Title: Helicobacter pylori rnc – Ribonuclease 3

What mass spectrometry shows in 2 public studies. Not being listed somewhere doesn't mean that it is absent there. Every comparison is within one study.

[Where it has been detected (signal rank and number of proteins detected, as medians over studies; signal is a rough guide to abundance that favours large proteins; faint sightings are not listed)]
* cultured cells | rank 1300 of 2800 (1 study)

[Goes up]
* shaving supernatant of live Helicobacter pylori strain J99 cells | trypsin shaving vs no trypsin, 20 min, unfixed cells | 1.9x (n=4)
* shaving supernatant of live Helicobacter pylori strain J99 cells | trypsin shaving vs no trypsin, 30 min, unfixed cells | quantified only in trypsin 30 min (n=4)
* shaving supernatant of live Helicobacter pylori strain J99 cells | trypsin shaving vs no trypsin, 30 min, PFA-fixed cells | 1.8x (n=4)